Drosophila melanogaster Dmel\CG33966, CRAL-TRIO domain-containing protein [Q2MGL8]

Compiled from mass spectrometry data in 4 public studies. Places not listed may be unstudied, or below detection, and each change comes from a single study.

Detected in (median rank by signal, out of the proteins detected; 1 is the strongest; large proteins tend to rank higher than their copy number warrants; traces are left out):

• midgut [no. 1200 of 2400 (1 study)]
• prepupa [no. 2000 of 6900 (1 study)]
• larva [no. 1800 of 5100 (2 studies, 1100 to 2400)]

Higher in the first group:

• P. entomophila infection (6 h) vs uninfected [dissected guts of adult male Drosophila melanogaster]: 1.8× (n=5)
• P. entomophila infection (16 h) vs uninfected [dissected guts of adult male Drosophila melanogaster]: 2.1× (n=5)